**SAOUHSC_01673 – PhoH domain-containing protein, Staphylococcus aureus**

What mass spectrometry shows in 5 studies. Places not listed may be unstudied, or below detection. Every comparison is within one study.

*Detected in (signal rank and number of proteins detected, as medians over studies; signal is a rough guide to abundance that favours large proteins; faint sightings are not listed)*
  cultured cells | rank 610 of 1500 (5 studies, 340 to 880)

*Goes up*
  ciprofloxacin-resistant Staphylococcus aureus (strain NCTC 8325 background) | A549 cell infection environment vs TSB medium | 2.4x (n=3)
  ciprofloxacin-sensitive Staphylococcus aureus (strain NCTC 8325 background) | A549 cell infection environment vs TSB medium | 1.6x (n=3)